**Proteome of unstressed Campylobacter jejuni Bf cells grown in broth [1-239 of 719]**

Campylobacter jejuni is a leading cause of foodborne gastroenteritis, usually acquired from poultry meat. Bf is a clinical strain that tolerates oxygen unusually well for this microaerophilic species. Here, whole cells grown in hemin-supplemented brain heart infusion broth under microaerobic conditions were analysed as the unstressed reference for a study of stresses that mimic poultry slaughter.

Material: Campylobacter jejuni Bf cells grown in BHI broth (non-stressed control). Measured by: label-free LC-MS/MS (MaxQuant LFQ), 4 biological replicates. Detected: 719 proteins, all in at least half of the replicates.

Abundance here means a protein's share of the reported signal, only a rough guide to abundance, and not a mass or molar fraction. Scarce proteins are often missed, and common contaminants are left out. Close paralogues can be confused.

1. Major outer membrane protein (A0A2H4X206) | 2.8%
2. Thiol peroxidase (A0A5Y9F1W2) | 2.8%
3. DNA-binding protein HU (hup) | 2.5%
4. Elongation factor Tu (A0A1E7NVZ5) | 2.4%
5. Major outer membrane protein (A0AAD2Z3Q7) | 2.3%
6. Antioxidant, AhpC/Tsa family (CJJ81176_0356) | 2.2%
7. Co-chaperonin GroES (A0A1E7P3A2) | 2.2%
8. Thioredoxin (trx) | 2.2%
9. 50S ribosomal protein L3 (rplC) | 1.9%
10. GMC family oxidoreductase (A0A381CTB4) | 1.7%
11. DsbA family protein (A0A1J6Q9C3) | 1.4%
12. Large ribosomal subunit protein uL14 (A0A1E7P9C4) | 1.3%
13. Desulfoferrodoxin FeS4 iron-binding domain-containing protein (A0A1J6QJS1) | 1.2%
14. Translation initiation factor IF-2 (A0A5Y9KWV5) | 1%
15. Periplasmic nitrate reductase, electron transfer subunit (napB) | 1%
16. Flagellin A (A0A693BD90) | 1%
17. Methyl-accepting chemotaxis protein (A0A640C391) | 1%
18. Flavodoxin (fldA) | 0.91%
19. Fumarate reductase iron-sulfur subunit (Q1XFP7) | 0.82%
20. 30S ribosomal protein S20 (A0A1E7P1K4) | 0.8%
21. Large ribosomal subunit protein uL29 (A0A1E7PFG2) | 0.78%
22. C-type cytochrome (A0A1E7P2P3) | 0.77%
23. 50S ribosomal protein L19 (A0A1L7J0R9) | 0.75%
24. Chaperonin GroEL (A0A1J6QD78) | 0.74%
25. Bifunctional adhesin/ABC transporter aspartate/glutamate-binding protein PEB1a (A0A381CUW0) | 0.72%
26. Fumarate reductase flavoprotein subunit (A0A5Z1QKT8) | 0.71%
27. 50S ribosomal protein L1 (A0A5C4YGA2) | 0.71%
28. CmeA (cmeA) | 0.71%
29. Peptidylprolyl isomerase (A0A2U0QSV1) | 0.69%
30. Glyceraldehyde-3-phosphate dehydrogenase (gapA) | 0.67%
31. Small ribosomal subunit protein uS8 (A0A5T1Y6J9) | 0.65%
32. nitrite reductase (cytochrome (nrfA) | 0.64%
33. 50S ribosomal protein L24 (A0AAD2LM07) | 0.62%
34. Small ribosomal subunit protein uS15 (A0A1E7NLP4) | 0.6%, seen in 3 of 4
35. 50S ribosomal protein L23 (A0A2U0QNI7) | 0.6%
36. Large ribosomal subunit protein uL2 (A0A1S2U4J9) | 0.6%
37. Aspartate ammonia-lyase (A0A626NCN6) | 0.58%
38. Large ribosomal subunit protein bL27 (A0A2U0QPR6) | 0.56%
39. Large ribosomal subunit protein uL18 (A0A6C7UIZ9) | 0.55%
40. Small ribosomal subunit protein uS5 (A0A5T1QJK3) | 0.55%
41. 2-oxoglutarate ferredoxin oxidoreductase subunit beta (A0AAN3CDL9) | 0.54%
42. Small ribosomal subunit protein uS17 (A0A5T1IBE1) | 0.52%
43. Large ribosomal subunit protein bL12 (A0A1E7NYA9) | 0.5%
44. Elongation factor G (A0A1E7NHU7) | 0.5%
45. 50S ribosomal protein L9 (A0AAE8G898) | 0.49%
46. ATP synthase subunit alpha (A0A5Z1EEJ7) | 0.47%
47. Succinate--CoA ligase (sucD) | 0.47%
48. Small ribosomal subunit protein uS9 (A0AAD2UUS5) | 0.46%
49. ATP synthase subunit beta (A0A1E7PGI7) | 0.45%
50. Ribose-phosphate pyrophosphokinase (prsA) | 0.45%
51. Cell shape-determining protein MreB (mreB) | 0.45%
52. Gluconate 2-dehydrogenase subunit 3 family protein (A0A1J6PQT8) | 0.44%
53. histidine kinase (A0A1J6PS18) | 0.44%
54. Disulfide bond formation protein B (dsbI) | 0.44%
55. Citrate synthase (gltA) | 0.43%
56. Serine hydroxymethyltransferase (A0A1D9BKJ2) | 0.41%
57. SIMPL domain-containing protein (A0A1Y2P6K3) | 0.39%
58. Enolase (A0AAD2USU8) | 0.38%
59. Large ribosomal subunit protein uL13 (rplM) | 0.37%
60. Nucleoside-diphosphate kinase (A0A5T0XVU2) | 0.37%
61. Small ribosomal subunit protein uS4 (A0A690V5V4) | 0.37%
62. Peptidoglycan-associated lipoprotein (pal) | 0.36%
63. Cytochrome c553 (cyf) | 0.36%
64. DUF2860 family protein (A0A2R4D1Y5) | 0.35%
65. Cytochrome c551 peroxidase (ccpA-2) | 0.35%
66. 50S ribosomal protein L10 (A0A690V5T2) | 0.35%
67. Transcription elongation factor GreA (A0A1E7NJU1) | 0.34%
68. Large ribosomal subunit protein bL21 (A0A5Y8SQS4) | 0.34%
69. DNA-directed RNA polymerase subunit alpha (A0AAD2USN5) | 0.33%
70. Periplasmic protein (A0A5T1QTZ5) | 0.33%
71. Cysteine desulfurase, putative (CJJ81176_0265) | 0.33%
72. Chaperone protein DnaK (A0A624F3T4) | 0.33%
73. Succinate--CoA ligase (A0A218KWF5) | 0.32%
74. Large ribosomal subunit protein uL4 (A0A431AQ45) | 0.32%
75. Isocitrate dehydrogenase (icd) | 0.32%
76. Methyl-accepting chemotaxis protein (CJJ81176_0473) | 0.32%
77. Large ribosomal subunit protein bL20 (A0AAD2QWV4) | 0.31%
78. Trigger factor (A0A5Z1WB71) | 0.31%
79. Aspartyl/glutamyl-tRNA(Asn/Gln) amidotransferase subunit B (A0A3X8Y4V9) | 0.3%
80. HP0268 domain-containing protein (CJJ81176_0484) | 0.3%
81. Large ribosomal subunit protein bL25 (A0AAD2UVV9) | 0.3%
82. Small ribosomal subunit protein uS12 (A0A692LTP8) | 0.3%
83. Pyruvate kinase (A0A5T0PP64) | 0.29%
84. 2-oxoglutarate:acceptor oxidoreductase (A0A5C4YGA6) | 0.29%
85. Methyltransferase (A0A0S2CG82) | 0.29%
86. Fibronectin-binding outer membrane protein CadF (A0AAD2UVL8) | 0.29%
87. Bacterioferritin, putative (CJJ81176_1519) | 0.29%
88. DUF3373 domain-containing protein (A0A431GCI1) | 0.28%
89. Large ribosomal subunit protein uL5 (A0A2X2QQS3) | 0.28%
90. Hcp family type VI secretion system effector (R9TLR6) | 0.28%
91. DNA-directed RNA polymerase subunit beta (A0A5T0Z4L9) | 0.28%
92. Molybdenum cofactor biosynthesis protein (mog) | 0.28%
93. Aconitate hydratase B (A0A5T0Q1R2) | 0.27%
94. Polyisoprenoid-binding protein (A0A5T1ZA74) | 0.27%
95. Iron-sulfur cluster carrier protein (A0A1J6QRS2) | 0.27%
96. RidA family protein (A0A2U0QNY2) | 0.25%
97. adenosylhomocysteine nucleosidase (mtnA) | 0.25%
98. 30S ribosomal protein S3 (A0A6C7UJ07) | 0.25%
99. Pyruvate:ferredoxin (Flavodoxin) oxidoreductase (A0AAD2UUD5) | 0.24%
100. Tat domain protein (CJJ81176_1505) | 0.24%
101. Uridylate kinase (A0A5T0L648) | 0.24%
102. Large ribosomal subunit protein uL11 (A0A1J6PVG1) | 0.24%
103. Adenylate kinase (A0AAN3C9E7) | 0.24%
104. Small ribosomal subunit protein bS18 (A0A1E7NXE3) | 0.24%
105. Argininosuccinate synthase (A0A5Z0FDF5) | 0.23%
106. ABC transporter (CJJ81176_0704) | 0.23%
107. Periplasmic protein (A0A5C4YF76) | 0.23%
108. Methionine adenosyltransferase (metK) | 0.23%
109. Purine-binding chemotaxis protein CheW (cheW) | 0.23%
110. Periplasmic protein (CJJ81176_1184) | 0.23%
111. Enoyl-ACP reductase (A0A5T1SKC1) | 0.23%
112. ATP-dependent Clp endopeptidase proteolytic subunit ClpP (A0A690V1I7) | 0.23%
113. 2-oxoglutarate synthase subunit alpha (A0A2U0QSR6) | 0.22%
114. Large ribosomal subunit protein uL16 (A0A1E7NV16) | 0.22%
115. Cytochrome-c oxidase, cbb3-type subunit II (A0A5Y8YCA6) | 0.2%
116. Small ribosomal subunit protein uS2 (A0A5T0M0J1) | 0.2%
117. Major outer membrane protein (porA) | 0.2%
118. DNA-binding response regulator (CJJ81176_0379) | 0.2%
119. Fumarate hydratase class II (fumC) | 0.2%
120. Small ribosomal subunit protein bS16 (A0A5T1SQL0) | 0.2%
121. Large ribosomal subunit protein bL35 (A0A5C4YFS7) | 0.19%
122. CmeB (cmeB) | 0.19%
123. Phosphoserine aminotransferase (A0A431EG98) | 0.19%
124. Carbamoyl phosphate synthase large chain (A0A5Y8Y885) | 0.19%
125. Aspartate-semialdehyde dehydrogenase (A0A6F9L665) | 0.19%
126. C4-type zinc ribbon domain-containing protein (CJJ81176_0729) | 0.18%
127. D-methionine transport system substrate-binding protein (A0AAD0MFR6) | 0.18%
128. Quinone-reactive Ni/Fe-hydrogenase, large subunit (hydB) | 0.18%
129. Cbb3-type cytochrome oxidase assembly protein CcoS (A0A5C4YIU2) | 0.18%
130. Iron transporter (CJJ81176_1650) | 0.18%
131. Large ribosomal subunit protein bL28 (A0A698FLZ6) | 0.18%
132. Large ribosomal subunit protein uL22 (A0A5T0PX80) | 0.18%
133. Aspartate--tRNA(Asp/Asn) ligase (A0A5Y8Y8B3) | 0.18%
134. Formate dehydrogenase (A0A5C4YD84) | 0.17%
135. Small ribosomal subunit protein uS13 (A0A5Y8UC15) | 0.17%
136. Chemotaxis protein CheV (A0A1J6QQD5) | 0.17%
137. Serine protease HtrA (A0A690V3D0) | 0.17%
138. Large ribosomal subunit protein bL34 (rpmH) | 0.17%, seen in 3 of 4
139. 6,7-dimethyl-8-ribityllumazine synthase (A0A5Y8YB31) | 0.17%
140. Large ribosomal subunit assembly factor BipA (typA) | 0.17%
141. Elongation factor Ts (A0A1E7NM64) | 0.17%
142. Nitrate reductase (A0A2U0QMZ0) | 0.17%
143. Large ribosomal subunit protein uL15 (rplO) | 0.17%
144. Chain-length determining protein (CJJ81176_0387) | 0.16%
145. Thioredoxin reductase (trxB) | 0.16%
146. Phenylalanine--tRNA ligase subunit alpha (A0AAN3QW81) | 0.16%
147. Ketol-acid reductoisomerase (A0A5T0NAD0) | 0.16%
148. ABC transporter substrate-binding protein (A0A5T1ILY2) | 0.15%
149. Small ribosomal subunit protein uS19 (A0A5T0DWE4) | 0.15%
150. Adenylosuccinate synthetase (A0A1E7NJT0) | 0.15%
151. Nitrogen fixation protein NifU (CJJ81176_0264) | 0.15%
152. DUF2860 domain-containing protein (A0A6F9MTL7) | 0.15%
153. Cysteine synthase A (A0A431F8D1) | 0.15%
154. Small ribosomal subunit protein bS6 (A0A1E7NKY3) | 0.14%
155. Basic amino acid ABC transporter substrate-binding protein (A0A5T2C3F5) | 0.14%
156. Transketolase (A0A5Y8Y4U8) | 0.14%
157. DUF6815 domain-containing protein (CJJ81176_0107) | 0.14%
158. Serine--tRNA ligase (A0A1E7P4E3) | 0.14%
159. DNA-directed RNA polymerase subunit beta (rpoB) | 0.13%
160. Lipoprotein (A0A5T1DXP4) | 0.13%
161. Class I SAM-dependent methyltransferase (A0A5T1IV84) | 0.13%
162. Highly acidic protein (CJJ81176_1193) | 0.13%
163. Aspartokinase (A0A5T1M9R6) | 0.13%
164. Inosine-5-monophosphate dehydrogenase (A0A3I4MS60) | 0.13%
165. Ubiquinol-cytochrome c reductase iron-sulfur subunit (A0A5Y9ZMW5) | 0.13%
166. Small ribosomal subunit protein bS21 (A0A5T0GVR3) | 0.13%
167. Saccharopine dehydrogenase (CJJ81176_0208) | 0.13%
168. 30S ribosomal protein S10 (A0A1E7P995) | 0.13%
169. Transcription termination/antitermination protein NusG (nusG) | 0.13%
170. Fe(3+) ABC transporter substrate-binding protein (A0AAE8G505) | 0.13%
171. UTP--glucose-1-phosphate uridylyltransferase (A0A1E7NJW0) | 0.12%
172. ATP synthase epsilon chain (A0A1E7NTL4) | 0.12%
173. Large ribosomal subunit protein bL17 (A0A5C4YGF1) | 0.12%
174. Biotin attachment protein (A0A640B8M9) | 0.12%
175. 2,3,4,5-tetrahydropyridine-2,6-carboxylate N-succinyltransferase (A0A1D9BN36) | 0.12%
176. Acetate kinase (A0A5Y9BRC8) | 0.12%
177. Periplasmic protein (A0AAD2UVA0) | 0.12%
178. Nuclear transport factor 2 family protein (BBI66_04500) | 0.12%
179. Transcription termination factor Rho (A0A5Z1UMY3) | 0.12%
180. Lipoprotein (A0A1D9BK72) | 0.12%
181. Membrane liproprotein MapA (A0AAD2QWX3) | 0.11%
182. Transcription factor zinc-finger domain-containing protein (CJJ81176_1179) | 0.11%
183. 3-dehydroquinate dehydratase (A0AAD2LNY1) | 0.11%
184. Branched-chain-amino-acid transaminase (A0A698FF65) | 0.11%
185. Chaperone protein HtpG (A0A693B6T9) | 0.11%
186. 3-oxoacyl-ACP reductase FabG (A0A5T0PZI7) | 0.11%
187. DNA-binding response regulator (racR) | 0.11%
188. Oxidoreductase, putative (CJJ81176_1508) | 0.11%
189. Periplasmic protein (A0A3X8UUV6) | 0.11%
190. DNA gyrase subunit B (gyrB) | 0.11%
191. Cell division protein FtsA (ftsA) | 0.11%
192. 2-dehydro-3-deoxyphosphooctonate aldolase (A0A2U0QRK8) | 0.11%
193. Prephenate dehydratase (A0A5T0EQ53) | 0.1%
194. Bifunctional purine biosynthesis protein PurH (A0A5Y9BVB0) | 0.1%
195. Flagellar M-ring protein (A0A6F9LC78) | 0.1%
196. Glutamine synthetase (glnA) | 0.1%
197. FAD-binding protein (A0A5T1M3P5) | 0.1%
198. Phosphoribosylaminoimidazole-succinocarboxamide synthase (A0A5Y8VXU1) | 0.1%
199. Sulfur carrier protein FdhD (A0A5T1MEQ1) | 0.1%
200. Hydrogenase expression/formation protein HypE (hypE) | 0.1%
201. Sodium/dicarboxylate symporter (CJJ81176_0052) | 0.1%
202. Aspartate chemotaxis receptor CcaA (A0A5Y8Y6F8) | 0.1%
203. Transmembrane protein (hflC) | 0.098%
204. NAD(P)-binding protein (A0A454DP19) | 0.098%
205. Elongation factor P (A0A690KDQ7) | 0.096%
206. High affinity branched-chain amino acid ABC transporter, periplasmic amino acid-binding protein (CJJ81176_1037) | 0.095%
207. Phosphoenolpyruvate carboxykinase (ATP) (A0A5Y8Y8D1) | 0.095%
208. Phenylalanine--tRNA ligase beta subunit (pheT) | 0.095%
209. PepSY-like domain-containing protein (A0A5Y8STC7) | 0.095%
210. GDP-mannose 4,6-dehydratase (A0A5Y4VQW9) | 0.095%
211. Ribosome-binding ATPase YchF (ychF) | 0.094%
212. Fructose-bisphosphate aldolase (A0A5Y5HKN2) | 0.094%
213. Exporting protein (A0AAD2Z4V5) | 0.094%
214. Malate dehydrogenase (A0A5Y8Y7P9) | 0.092%
215. Penicillin-binding protein activator LpoB (A0A6C7Q3N5) | 0.092%
216. ABC transporter, ATP-binding protein (CJJ81176_0446) | 0.092%
217. Catalase (A0A5Z0CFJ2) | 0.09%
218. S-ribosylhomocysteine lyase (A0A3X8LNU0) | 0.09%
219. Thioesterase family protein (CJJ81176_0922) | 0.087%
220. Asp-tRNA(Asn)/Glu-tRNA(Gln) amidotransferase GatCAB subunit C (A0AAN2YDZ0) | 0.086%
221. Biotin carboxylase (A0AAD2Z3R6) | 0.086%
222. MetQ/NlpA family ABC transporter substrate-binding protein (A0A5T0Q0R3) | 0.086%
223. 30S ribosomal protein S1 (A0A2U0QTT8) | 0.085%
224. Acyl-ACP--UDP-N-acetylglucosamine O-acyltransferase (A0A5T0PYG6) | 0.085%
225. Fructose-1,6-bisphosphatase class 1 (A0A2R4D2N4) | 0.084%
226. Inorganic pyrophosphatase (A0A5T1IJ78) | 0.084%
227. Lipoprotein, NLPA family (CJJ81176_0792) | 0.084%
228. GMP synthase [glutamine-hydrolyzing] (A0A5Y9JKM0) | 0.084%
229. ADP-L-glycero-D-mannoheptose-6-epimerase (waaD) | 0.084%
230. AcfC family adhesin PEB2 (A0A5Z1ULW2) | 0.083%
231. DNA-directed RNA polymerase subunit omega (rpoZ) | 0.083%
232. Ribonucleoside-diphosphate reductase (nrdA) | 0.082%
233. Beta sliding clamp (A0A5Z0DFX5) | 0.082%
234. Molybdopterin oxidoreductase family protein (CJJ81176_0031) | 0.081%
235. Protein translocase subunit SecA (A0A5Y8Y8R9) | 0.081%
236. ABC transporter substrate-binding protein (A0A5T1UGD7) | 0.08%
237. NAD(P)-dependent alcohol dehydrogenase (A0A6C8BU69) | 0.08%
238. Phosphate-binding protein (A0A1S2U3R5) | 0.079%
239. Small ribosomal subunit protein uS14 (A0A3H9R505) | 0.079%

The most abundant proteins include the major outer membrane protein, the peroxide-detoxifying thiol peroxidase and AhpC-family peroxiredoxin, thioredoxin, the histone-like protein HU, elongation factor Tu and many ribosomal proteins. Respiratory enzymes typical of this organism's flexible electron transport, such as periplasmic nitrate reductase, nitrite reductase and fumarate reductase, also rank high.